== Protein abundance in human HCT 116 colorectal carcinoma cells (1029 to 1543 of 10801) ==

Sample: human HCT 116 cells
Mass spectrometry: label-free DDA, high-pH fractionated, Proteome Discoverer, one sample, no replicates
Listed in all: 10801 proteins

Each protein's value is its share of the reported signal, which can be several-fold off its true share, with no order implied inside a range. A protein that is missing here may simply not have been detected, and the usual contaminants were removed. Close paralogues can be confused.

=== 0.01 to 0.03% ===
gene name	accession
AAMP	Q13685
AARSD1	Q9BTE6
ABCD3	P28288
ABCF3	Q9NUQ8
ABHD14B	Q96IU4
ACAD9	Q9H845
ACADM	P11310
ACAT2	Q9BWD1
ACO1	P21399
ACOT9	Q9Y305
ACP1	P24666
ACSL4	O60488
ACTL6A	O96019
ADK	P55263
AK4	P27144
AKAP9	Q99996
ALDH1B1	P30837
ANAPC1	Q9H1A4
ANO10	Q9NW15
ANP32E	Q9BTT0
AP1B1	Q10567
AP1G1	O43747
AP2M1	Q96CW1
AP3D1	O14617
AP3S1	Q92572
ARFIP1	P53367
ARHGAP12	Q8IWW6
ARHGAP18	Q8N392
ARHGEF1	Q92888
ARID1A	O14497
ARPC3	O15145
ARPC4	P59998
ASPM	Q8IZT6
ATAD2	Q6PL18
ATP1B3	P54709
ATP5MG	O75964
ATP5PD	O75947
ATP6V1C1	P21283
ATXN10	Q9UBB4
ATXN2	Q99700
AURKB	Q96GD4
BAG3	O95817
BAZ1A	Q9NRL2
BIRC6	Q9NR09
BLMH	Q13867
BLVRB	P30043
BPNT1	O95861
BRAT1	Q6PJG6
BTAF1	O14981
BYSL	Q13895
C21orf33	A0A0B4J2D5
CALD1	Q05682
CCDC124	Q96CT7
CCDC6	Q16204
CCDC86	Q9H6F5
CDK2	P24941
CEBPZ	Q03701
CELF1	Q92879
CHP1	Q99653
CHTOP	Q9Y3Y2
CIRBP	Q14011
CKMT1A	P12532
CLASP1	Q7Z460
CLIP1	P30622
CLNS1A	P54105
CLPP	Q16740
CLPX	O76031
CLTA	P09496
CNP	P09543
CNPY2	Q9Y2B0
COLGALT1	Q8NBJ5
COMT	P21964
COPE	O14579
COPS3	Q9UNS2
COPS6	Q7L5N1
COPZ1	P61923
COX5B	P10606
COX6C	P09669
CPSF2	Q9P2I0
CPSF3	Q9UKF6
CRABP2	P29373
CRNKL1	Q9BZJ0
CSNK1A1	P48729
CSNK2A2	P19784
CSTF1	Q05048
CTBP2	P56545
CTR9	Q6PD62
CTSB	P07858
CUL1	Q13616
CUL2	Q13617
CUL3	Q13618
CYC1	P08574
CYFIP1	Q7L576
DAP3	P51398
DARS2	Q6PI48
DAZAP1	Q96EP5
DCAF1	Q9Y4B6
DCAF13	Q9NV06
DCXR	Q7Z4W1
DDX10	Q13206
DDX27	Q96GQ7
DDX31	Q9H8H2
DDX39A	O00148
DDX41	Q9UJV9
DHX16	O60231
DHX37	Q8IY37
DHX8	Q14562
DIMT1	Q9UNQ2
DIS3L2	Q8IYB7
DNAAF5	Q86Y56
DNAJA3	Q96EY1
DNAJC2	Q99543
DNAJC8	O75937
DNAJC9	Q8WXX5
DNM2	P50570
DNPEP	Q9ULA0
DPP3	Q9NY33
DPYSL2	Q16555
DTYMK	P23919
DUS1L	Q6P1R4
DUT	P33316
DYNC1LI2	O43237
DYNLL1	P63167
ECE1	P42892
ECH1	Q13011
ECI1	P42126
EGFR	P00533
EIF2AK2	P19525
EIF3J	O75822
EIF3K	Q9UBQ5
EIF4A2	Q14240
ELOB	Q15370
ELP3	Q9H9T3
EMC1	Q8N766
EMD	P50402
EMG1	Q92979
EPCAM	P16422
EPHX1	P07099
EPS8	Q12929
ERP44	Q9BS26
ESF1	Q9H501
FAF2	Q96CS3
FDPS	P14324
FTO	Q9C0B1
FXR2	P51116
GAK	O14976
GALE	Q14376
GATAD2A	Q86YP4
GBE1	Q04446
GBF1	Q92538
GCAT	O75600
GCC2	Q8IWJ2
GCLC	P48506
GDA	Q9Y2T3
GET3	O43681
GIGYF2	Q6Y7W6
GIPC1	O14908
GIT1	Q9Y2X7
GLRX3	O76003
GLS	O94925
GLUD1	P00367
GNAI2	P04899
GNB1	P62873
GNB2	P62879
GNL1	P36915
GOLGA3	Q08378
GOLGA4	Q13439
GORASP2	Q9H8Y8
GPHN	Q9NQX3
GPKOW	Q92917
GPS1	Q13098
GRB2	P62993
GRWD1	Q9BQ67
GSPT1	P15170
GSS	P48637
GSTK1	Q9Y2Q3
GTF2F1	P35269
GTF3C1	Q12789
GTF3C4	Q9UKN8
H1-10	Q92522
H2AZ2	Q71UI9
HACD3	Q9P035
HAUS3	Q68CZ6
HBS1L	Q9Y450
HDAC2	Q92769
HERC2	O95714
HEXB	P07686
HGS	O14964
HIP1R	O75146
HK1	P19367
HLTF	Q14527
HMOX2	P30519
HSD17B12	Q53GQ0
HTATSF1	O43719
IDH2	P48735
IGF2BP3	O00425
IK	Q13123
ILKAP	Q9H0C8
IMPDH1	P20839
INTS1	Q8N201
IPO8	O15397
ITGA2	P17301
ITGA3	P26006
JPT1	Q9UK76
KAT6A	Q92794
KDM1A	O60341
KDM3B	Q7LBC6
KIF20A	O95235
KLC1	Q07866
KRR1	Q13601
LAD1	O00515
LAMP1	P11279
LARP4	Q71RC2
LBR	Q14739
LGALS3	P17931
LIG1	P18858
LIG3	P49916
LRPAP1	P30533
LRRFIP1	Q32MZ4
LSG1	Q9H089
LSM4	Q9Y4Z0
LUZP1	Q86V48
MAGOH	P61326
MANF	P55145
MAT2B	Q9NZL9
MCTS1	Q9ULC4
MCU	Q8NE86
ME1	P48163
METAP1	P53582
MIA3	Q5JRA6
MMS19	Q96T76
MOGS	Q13724
MPHOSPH10	O00566
MRPL15	Q9P015
MRPL37	Q9BZE1
MRPL38	Q96DV4
MRPL39	Q9NYK5
MRPL47	Q9HD33
MSH2	P43246
MTA1	Q13330
MTCH2	Q9Y6C9
MTOR	P42345
MTPN	P58546
MYH14	Q7Z406
NAXE	Q8NCW5
NCAPG	Q9BPX3
NCAPH	Q15003
NCKAP1	Q9Y2A7
NDUFS2	O75306
NDUFV1	P49821
NELFA	Q9H3P2
NELFB	Q8WX92
NEMF	O60524
NFKB2	Q00653
NIF3L1	Q9GZT8
NIFK	Q9BYG3
NKRF	O15226
NLE1	Q9NVX2
NLRP2	Q9NX02
NMD3	Q96D46
NMT1	P30419
NOB1	Q9ULX3
NOL10	Q9BSC4
NOL6	Q9H6R4
NOP14	P78316
NOP16	Q9Y3C1
NOP53	Q9NZM5
NPM3	O75607
NRDC	O43847
NSUN5	Q96P11
NT5DC1	Q5TFE4
NUDCD1	Q96RS6
NUFIP2	Q7Z417
NUP107	P57740
NUP160	Q12769
NUP188	Q5SRE5
NUP214	P35658
NUP43	Q8NFH3
NUP50	Q9UKX7
NUP54	Q7Z3B4
NXF1	Q9UBU9
OGA	O60502
OGDH	Q02218
OGT	O15294
OPA1	O60313
OSBP	P22059
OTUB1	Q96FW1
OTUB2	Q96DC9
OXCT1	P55809
OXSR1	O95747
PABPN1	Q86U42
PACSIN2	Q9UNF0
PAIP1	Q9H074
PANK4	Q9NVE7
PARP4	Q9UKK3
PC	P11498
PCM1	Q15154
PCYT2	Q99447
PDCD5	O14737
PDCD6	O75340
PDE12	Q6L8Q7
PDHB	P11177
PDXDC1	Q6P996
PFDN2	Q9UHV9
PFDN5	Q99471
PGM1	P36871
PGP	A6NDG6
PGRMC1	O00264
PKN2	Q16513
PKP3	Q9Y446
PLAA	Q9Y263
PLK1	P53350
PLOD3	O60568
PLRG1	O43660
PLS1	Q14651
PLXNB2	O15031
PMPCA	Q10713
PNPO	Q9NVS9
POLD1	P28340
POLE	Q07864
POLRMT	O00411
PPFIBP1	Q86W92
PPME1	Q9Y570
PPP2R2A	P63151
PPP3CA	Q08209
PPP5C	P53041
PPP6R3	Q5H9R7
PRPF3	O43395
PRPF31	Q8WWY3
PRPS1	P60891
PSMB2	P49721
PSMB3	P49720
PSMB6	P28072
PSME2	Q9UL46
PTCD3	Q96EY7
PTGES2	Q9H7Z7
PTGFRN	Q9P2B2
PTK7	Q13308
PTPN1	P18031
PTPN23	Q9H3S7
PUM3	Q15397
PUS7	Q96PZ0
PWP2	Q15269
PXN	P49023
QRICH1	Q2TAL8
RAB1A	P62820
RAB35	Q15286
RAB3GAP1	Q15042
RAB3GAP2	Q9H2M9
RAB5C	P51148
RAC1	P63000
RACGAP1	Q9H0H5
RAD21	O60216
RAPGEF6	Q8TEU7
RAVER1	Q8IY67
RBBP6	Q7Z6E9
RBM10	P98175
RBM17	Q96I25
RBM26	Q5T8P6
RBP1	P09455
RDH14	Q9HBH5
REEP5	Q00765
RFC1	P35251
RFC2	P35250
RFC3	P40938
RHOA	P61586
RIF1	Q5UIP0
RNF20	Q5VTR2
RNF40	O75150
RNMT	O43148
RNPS1	Q15287
RO60	P10155
RPAP3	Q9H6T3
RPF2	Q9H7B2
RPL22	P35268
RPL36A	P83881
RPL37	P61927
RPL7L1	Q6DKI1
RPS21	P63220
RPS28	P62857
RRP1	P56182
RRP7A	Q9Y3A4
RRP9	O43818
RRS1	Q15050
RSF1	Q96T23
RTRAF	Q9Y224
S100A10	P60903
S100A11	P31949
S100A16	Q96FQ6
S100A4	P26447
SAFB	Q15424
SAMM50	Q9Y512
SARS2	Q9NP81
SBDS	Q9Y3A5
SCAMP3	O14828
SCRIB	Q14160
SDHB	P21912
SEC16A	O15027
SEC22B	O75396
SEC23B	Q15437
SEC24C	P53992
SEC31A	O94979
SEPTIN11	Q9NVA2
SERPINB9	P50453
SF3A2	Q15428
SIN3A	Q96ST3
SLC12A2	P55011
SLC16A1	P53985
SLC25A1	P53007
SLC25A6	P12236
SLC29A1	Q99808
SLK	Q9H2G2
SLTM	Q9NWH9
SMARCA4	P51532
SMARCC2	Q8TAQ2
SMARCD2	Q92925
SMS	P52788
SNRPD1	P62314
SNRPG	P62308
SNW1	Q13573
SNX1	Q13596
SNX2	O60749
SPATS2L	Q9NUQ6
SPEN	Q96T58
SPTLC1	O15269
SRI	P30626
SRPK1	Q96SB4
SRPRA	P08240
SRRM1	Q8IYB3
SRSF11	Q05519
SRSF5	Q13243
SRSF6	Q13247
SSBP1	Q04837
SSR4	P51571
STAT3	P40763
STT3A	P46977
STXBP2	Q15833
SUCLG2	Q96I99
SUZ12	Q15022
SVIL	O95425
TARDBP	Q13148
TASOR2	Q5VWN6
TBCB	Q99426
TBCD	Q9BTW9
TBL1XR1	Q9BZK7
TBRG4	Q969Z0
TCEA1	P23193
TELO2	Q9Y4R8
TERF2IP	Q9NYB0
TFAM	Q00059
TIAL1	Q01085
TIMM50	Q3ZCQ8
TIPRL	O75663
TMED7	Q9Y3B3
TMED9	Q9BVK6
TMEM43	Q9BTV4
TMEM63B	Q5T3F8
TMOD3	Q9NYL9
TNKS1BP1	Q9C0C2
TOR1AIP1	Q5JTV8
TPM3	P06753
TPM4	P67936
TPX2	Q9ULW0
TRA2B	P62995
TRIP6	Q15654
TSG101	Q99816
TSN	Q15631
TTC1	Q99614
TTC4	O95801
TUBA1C	Q9BQE3
TUBG1	P23258
TWF2	Q6IBS0
TXLNA	P40222
TXNDC17	Q9BRA2
UACA	Q9BZF9
UBE2L3	P68036
UBE2M	P61081
UBE2S	Q16763
UBE2Z	Q9H832
UBQLN1	Q9UMX0
UCHL3	P15374
UCHL5	Q9Y5K5
UFL1	O94874
UGP2	Q16851
UQCRH	P07919
UROD	P06132
USP15	Q9Y4E8
USP39	Q53GS9
UTP14A	Q9BVJ6
UTP18	Q9Y5J1
UTP4	Q969X6
VASP	P50552
VCPIP1	Q96JH7
VPS26A	O75436
VPS4A	Q9UN37
VPS4B	O75351
VTA1	Q9NP79
VWA8	A3KMH1
WBP11	Q9Y2W2
WDHD1	O75717
WDR12	Q9GZL7
WDR3	Q9UNX4
WDR43	Q15061
WDR46	O15213
WDR62	O43379
WDR75	Q8IWA0
WDR77	Q9BQA1
WRNIP1	Q96S55
XPNPEP1	Q9NQW7
YKT6	O15498
YLPM1	P49750
YY1	P25490
ZMPSTE24	O75844
ZNF326	Q5BKZ1
ZYX	Q15942